Sm protein B (CTHT_0072980), Chaetomium thermophilum

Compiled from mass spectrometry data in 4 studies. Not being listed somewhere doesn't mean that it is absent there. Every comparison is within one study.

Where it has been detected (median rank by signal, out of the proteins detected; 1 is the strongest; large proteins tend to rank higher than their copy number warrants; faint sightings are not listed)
cultured cells: no. 1100 of 5000 (1 study)
mycelium: no. 1100 of 3700 (1 study)

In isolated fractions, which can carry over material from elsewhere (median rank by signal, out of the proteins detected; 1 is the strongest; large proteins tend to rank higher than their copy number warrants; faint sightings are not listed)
cultured cells, high-molecular-weight SEC fractions: no. 480 of 3000 (1 study)

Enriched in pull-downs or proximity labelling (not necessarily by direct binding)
ribosome-pellet fraction of anti-FLAG pull-downs from Chaetomium thermophilum membranes; SND3-TwinStrep/CCDC47-FLAG pull-down vs wild-type control pull-down, both in the ribosome-pellet fraction: quantified only in SND3/CCDC47 pellet (n=4)